# ambE AMB antimetabolite synthetase AmbE in Pseudomonas aeruginosa

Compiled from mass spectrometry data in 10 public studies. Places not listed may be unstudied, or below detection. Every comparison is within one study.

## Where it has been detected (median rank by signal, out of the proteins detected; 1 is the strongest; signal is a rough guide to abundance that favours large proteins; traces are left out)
- cultured cells  no. 520 of 2800 (9 studies, middle half 270 to 740)
- cultured cells (Pseudomonas aeruginosa with Pseudomonas phage phiKZ)  no. 810 of 3300 (1 study)
- cultured cells (Pseudomonas aeruginosa with Pseudomonas phage WCHPA-P1)  no. 910 of 3400 (1 study)

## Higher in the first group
- hydrogen peroxide (2 h) vs untreated 2 h control [Pseudomonas aeruginosa clinical isolate LESB58 grown in cation-adjusted Mueller-Hinton broth]: 1.8-fold (n=4)

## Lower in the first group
- oxaborole-resistant mutant 10 vs wild type [Pseudomonas aeruginosa cultured in LB medium to early stationary phase]: 1.7-fold (n=4)
- oxaborole-resistant mutant 11 vs wild type [Pseudomonas aeruginosa cultured in LB medium to early stationary phase]: 1.7-fold (n=4)

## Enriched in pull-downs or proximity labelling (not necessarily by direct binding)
- 10 µM D3 probe enrichment vs DMSO [streptavidin enrichments of D3 probe-labelled proteins from Pseudomonas aeruginosa PAO1 cells]: 3.5-fold (n=4)